# Vitamin K-dependent protein S (PROS1), Macaca mulatta

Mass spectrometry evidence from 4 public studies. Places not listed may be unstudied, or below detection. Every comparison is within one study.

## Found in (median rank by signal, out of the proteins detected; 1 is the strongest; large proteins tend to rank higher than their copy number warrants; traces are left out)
- cerebrospinal fluid [rank 150 of 750 (1 study)]
- seminal plasma [rank 470 of 1600 (1 study)]
- femoral vein [rank 1100 of 3300 (1 study)]
- thyroid gland [rank 2000 of 5000 (1 study)]
- cecum [rank 2400 of 6500 (1 study)]
- liver [rank 2200 of 4900 (1 study)]
- femoral artery [rank 2000 of 3500 (1 study)]
- aortic arch [rank 2500 of 4800 (1 study)]
- carotid artery [rank 2800 of 4500 (1 study)]
- lung [rank 3500 of 6200 (1 study)]
- spleen [rank 3600 of 6400 (1 study)]
- kidney [rank 3700 of 5900 (1 study)]
- pituitary gland [rank 4400 of 7200 (1 study)]

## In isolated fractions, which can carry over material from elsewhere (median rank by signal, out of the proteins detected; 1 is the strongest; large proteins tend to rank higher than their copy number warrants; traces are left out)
- amniotic fluid, depleted of abundant proteins [rank 67 of 1300 (1 study)]

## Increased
- albumin-depleted amniotic fluid from pregnant rhesus macaques | gestation day 135 vs day 85 | 1.7x (n=7)
- aortic arch of female rhesus macaques | elderly (23-27 years) vs juvenile (3 years) | 2.8x (n=4)